rplF – Large ribosomal subunit protein uL6 in Akkermansia muciniphila

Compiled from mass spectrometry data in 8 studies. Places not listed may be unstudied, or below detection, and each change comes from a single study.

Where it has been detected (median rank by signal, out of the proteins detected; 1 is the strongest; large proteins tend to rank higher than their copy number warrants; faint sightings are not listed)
- cultured cells [#52 of 1400 (6 studies, 10 to 420)]
- feces (Mus musculus with Bacteroides caecimuris with Akkermansia muciniphila) [#250 of 3900 (1 study)]

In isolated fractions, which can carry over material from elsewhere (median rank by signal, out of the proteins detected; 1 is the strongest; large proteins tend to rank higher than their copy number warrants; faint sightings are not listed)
- cultured cells, extracellular vesicles [#37 of 1200 (1 study)]
- cultured cells, EV-free supernatant [#78 of 1000 (1 study)]